== Glycoprotein integral membrane protein 1 (GINM1) in Homo sapiens [Q9NU53] ==

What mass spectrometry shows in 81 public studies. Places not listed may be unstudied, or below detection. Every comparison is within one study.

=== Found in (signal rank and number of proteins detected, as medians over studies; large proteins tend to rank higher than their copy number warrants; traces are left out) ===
  urine: #440 of 1500 (9 studies, middle half 320 to 610)
  blood serum: #750 of 1300 (1 study)
  IMR-90 cells: #2500 of 7500 (1 study)
  iPSC-derived astrocytes: #3200 of 6900 (2 studies, 2600 to 3800)
  COR-L24 cells: #3600 of 8500 (1 study)
  Flp-In 293 cells: #3600 of 7700 (1 study)
  WM239A cells: #3800 of 7200 (1 study)
  proximal tubular epithelial cells: #3700 of 6400 (1 study)
  osteoblasts: #4100 of 7100 (1 study)
  22Rv1 cells: #4400 of 7300 (1 study)
  blastocyst: #3900 of 5800 (1 study)
  MelJuSo cells: #4200 of 6700 (1 study)
  germinal vesicle oocytes: #4200 of 6000 (1 study)
  NCI-H1568 cells: #4500 of 7200 (1 study)
  RKO cells: #4500 of 7000 (1 study)
  LM2 cells: #4700 of 7400 (1 study)
  HFFF-TERT fibroblasts (Homo sapiens with Human betaherpesvirus 5): #4800 of 7800 (1 study)
  hepatic stellate cells: #4400 of 6400 (1 study)
  Ewing sarcoma cells: #4700 of 7300 (1 study)
  HT-29 cells: #4500 of 6800 (1 study)
  Huh7 cells: #4900 of 7400 (1 study)
  HT-1080 cells: #5400 of 8900 (1 study)
  MCF7 cells: #5400 of 8200 (2 studies, 5300 to 5400)
  foreskin fibroblasts: #5600 of 9000 (1 study)
  OCI-Ly1 cells: #5400 of 7900 (1 study)
  SEM cells: #5500 of 8100 (1 study)
  kidney tubular epithelial cells: #5900 of 9200 (1 study)

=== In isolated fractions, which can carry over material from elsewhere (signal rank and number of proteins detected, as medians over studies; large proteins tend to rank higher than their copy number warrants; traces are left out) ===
  HEK293T cells, lysosomes: #330 of 2600 (1 study)
  vascular smooth muscle cells, extracellular vesicles: #990 of 3900 (1 study)
  A549 cells, early endosomes (Homo sapiens with Influenza A virus): #1600 of 7400 (1 study)
  A549 cells, late endosomes (Homo sapiens with Influenza A virus): #2100 of 7200 (1 study)

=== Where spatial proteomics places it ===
  Golgi apparatus, including endosome and lysosome: MCF7 cells, NCI-H322 cells, U251 cells
  cytosol (UniProt gives membrane): SGBS adipocytes, SGBS preadipocytes

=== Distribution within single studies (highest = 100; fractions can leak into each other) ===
  pleura cancer cell lines 100, soft tissue cancer cell lines 79, central nervous system cancer cell lines 75, prostate cancer cell lines 55, down to haematopoietic and lymphoid cancer cell lines 14
  BT-549 cells 100, HCC1954 cells 34, MCF7 cells 33, LCC2 cells 32, down to SK-BR-3 cells 22
  BT-549 cells 100, MDA-MB-231 cells 28, MDA-MB-453 cells 24, HCC1599 cells 23, down to HCC2157 cells 21
  COG-LL-317 cells 100, KARPAS-45 cells 59, CCRF-SB cells 43, COG-LL-356h cells 40, down to MHH-CALL-4 cells 11
  COR-L24 cells 100, SU.86.86 cells 11
  fractions of HEK293T cells: SEC61b-positive ER membrane vesicles 100, microsomes 39, whole 14
  fractions of MDA-MB-231 cells: blebbisomes 100, small extracellular vesicles 80, motile vesicles 48, large extracellular vesicles 27

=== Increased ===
  human ASC/TERT1 adipose-derived mesenchymal stem cells carrying an empty vector; osteogenic induction for 14 days vs growth medium (day 0), mock control cells: 2x (n=3)
  primary human coronary artery endothelial cells cultured for 7 days; 1% O2 vs 20% O2 for 7 days: quantified only in 1% O2 (n=5)
  cultured human cells (FamC set); Torin plus ATR inhibitor vs Torin alone: 5x (n=4)
  cultured human cells (FamB set); Torin plus ATR inhibitor vs Torin alone: 3.3x (n=4)
  normal human epidermal keratinocytes cultured from neonatal foreskin; Q-VD-OPh vs DMSO vehicle: quantified only in Q-VD-OPh (n=3)
  subcellular fractions of human fibroblast cells; Sendai virus infection vs uninfected: 1.4x (n=3)
  human Hap1 cells; chloroquine vs untreated: 10x (n=2)
  human Hap1 cells; chloroquine vs untreated, both DDI2 knockout: 7.8x (n=2)
  mitochondria isolated from human HEK293 cells; MG132 vs untreated, in wild type: 1.9x (n=3)
  human HEK-293 cells; ferric ammonium citrate vs vehicle: 2.1x (n=3)
  human HEK293 cells; AOX expression in COX6B1 knockout vs COX6B1 knockout: 2.2x (n=3)
  human HEK293T cells; MLN4924 (2 µM, 24 h) vs DMSO: 2x (n=3)
  extracellular vesicles from human HEK-293T cells; TSPAN3 overexpression vs CD63 overexpression: 2x (n=3)
  human Huh7 hepatoma cells; 10 mM FAC vs untreated: 2.4x (n=4)
  human Huh7 hepatoma cells; 10 mM FAC with copper vs untreated: 1.9x (n=4)
  human K029A melanoma cells; chronic BRAF-inhibitor resistant vs parental, both DMSO-treated: 2.6x (n=3)
  lysosomes isolated by Lyso-IP from human K562 CRISPRi cells (total lysosomal extract); MYLIP knockdown vs non-targeting control: 1.6x (n=3)
  lysosomes isolated by Lyso-IP from human K562 CRISPRi cells (total lysosomal extract); ATP6V1E1 knockdown vs non-targeting control: 4.5x (n=3)
  human MDA-MB-231 breast cancer cells; PLXNB2 siRNA knockdown vs control siRNA, both as clusters: 2x (n=3)
  human MDA-MB-231 breast cancer cells; palbociclib (7 days) vs DMSO, in serum-containing medium: 3.1x (n=2)
  human MDA-MB-231 breast cancer cells; palbociclib (7 days) vs DMSO, serum-free medium for the last 24 h: 2x (n=3)
  human PANC-1 pancreatic cancer cells; RMC-7977 (168 h) vs DMSO: 2.3x (n=3)
  conditioned medium of placenta-derived mesenchymal stromal cells from human donors; IL-1β priming vs unprimed: 2.1x (n=3)
  in vitro differentiated human SGBS adipocytes; 10 µM TBBPA vs DMSO (8 days): 2.4x (n=4)
  human SH-SY5Y neuroblastoma cells; differentiation for 10 days vs undifferentiated, wild type: 1.7x (n=3)
  human SKOV3-IP1 ovarian cancer cells; 500 nM decitabine vs untreated: quantified only in decitabine (n=3)
  small extracellular vesicles from human triple-negative breast cancer cells; chloroquine vs untreated: 2.1x (n=3)
  small extracellular vesicles from human triple-negative breast cancer cells; chloroquine vs untreated, both in MAP1LC3B knockout: 2.6x (n=2)

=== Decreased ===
  human 1BR3-hTERT immortalized fibroblasts; 6 Gy irradiation (48 h) vs untreated, in PBRM1 knockout cells: 1.4x (n=2)
  adrenal gland tissue from children; adrenocortical tumour vs normal adrenal tissue: 1.8x (n=32)
  human Calu-3 cells; SARS-CoV-2 infection (24 h) vs mock: 1.3x (n=3)
  embryoid bodies differentiated from human H9 embryonic stem cells vs human H9 embryonic stem cells; embryoid body differentiation vs undifferentiated stem cells: 1.6x (n=3)
  FACS-sorted erythroid cells from in vitro differentiation of human CD34+ hematopoietic stem and progenitor cells; polychromatophilic stage vs late basophilic stage: 1.9x (n=4)
  human HCT116 cells with auxin-inducible degron-tagged UPF1; auxin-induced UPF1 depletion (15 h) vs DMSO: 1.5x (n=5)
  human HCT116 cells with auxin-inducible degron-tagged UPF1; auxin-induced UPF1 depletion (24 h) vs DMSO: 1.6x (n=4)
  human HEK293 cells; COX6B1 knockout vs wild type: 1.7x (n=3)
  human HEK293 wild-type cells; hypoxia (1% O2, 1 week) vs normoxia (21% O2): 2.1x (n=3)
  extracellular vesicles from human HEK-293T cells; TSPAN2 overexpression vs CD63 overexpression: quantified only in CD63 (n=3)
  human HFFF-TERT fibroblasts; vaccinia virus 8 h vs 18 h mock: 1.7x (n=3)
  human HFFF-TERT fibroblasts; vaccinia virus 12 h vs 18 h mock: 2.4x (n=3)
  human HFFF-TERT fibroblasts; vaccinia virus 18 h vs 18 h mock: 2.7x (n=3)
  human HMC3 microglial cells; Torin2 (24 h) vs DMSO: 2.5x (n=3)
  NP-40-insoluble fraction of human IMR90 lung fibroblasts; replicative senescent vs proliferative, both ATP-supplemented: 1.7x (n=4)
  human IMR90 lung fibroblasts; replicative senescence vs proliferative, both treated with 8 uM Bortezomib for 4 h: 1.7x (n=4)
  human induced pluripotent stem cells 201B7 vs human dermal fibroblasts HDF1388 in culture; iPSC 201B7 vs parental dermal fibroblasts: 3.2x (n=3)
  human induced pluripotent stem cells differentiated into keratinocytes in culture; day 17 of differentiation vs day 0: 2.2x (n=5)
  human LNCaP cells; compound T (48 h) vs DMSO: 2.6x (n=3)
  human induced pluripotent stem cell-derived retinal pigment epithelium monolayers; 12 h after enzymatic dissociation vs undissociated monolayer: 1.5x (n=3)
  human induced pluripotent stem cell-derived retinal pigment epithelium monolayers; 48 h after enzymatic dissociation vs undissociated monolayer: 1.9x (n=3)
  urine of adult people; CKD stage 3 vs healthy controls: 3.5x (n=6)
  urine of adult people; CKD stage 5 vs healthy controls: 16x (n=6)
  urine of adult people; CKD stage 5 vs CKD stage 1: 9.5x (n=9)
  urine of people in living kidney transplantation; recipients 4 weeks after transplantation vs donors before transplantation: 1.7x (n=23)

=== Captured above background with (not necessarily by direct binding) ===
  human cerebrospinal fluid peptides in the flow-through of mixed-mode anion exchange glycopeptide enrichment; nanoparticle set B enrichment vs no nanoparticles: 6x (n=2)
  BirA*-FLAG bait BioID streptavidin pull-downs from human Flp-In T-REx 293 cells; Kir2.1 Δ314-315 mutant BioID vs transmembrane control BioID: quantified only in Kir2.1 mutant (n=3)
  streptavidin pull-downs of biotinylated AviTag-ubiquitin from human HEK293T cells co-expressing HA-BirA fusions; BirA-TRIM2 wild type vs BirA alone, no proteasome inhibitor: 2.1x (n=2)
  streptavidin pull-downs of biotinylated proteins from human HEK293 T-REx cells expressing miniTurboID-V5; PRICKLE3 miniTurboID vs miniTurboID alone: quantified only in PRICKLE3 bait (n=5)

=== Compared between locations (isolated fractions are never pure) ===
  extracellular vesicles from human MDA-MB-231 breast cancer cells; MoVes vs small EVs: 1.5x lower (n=3)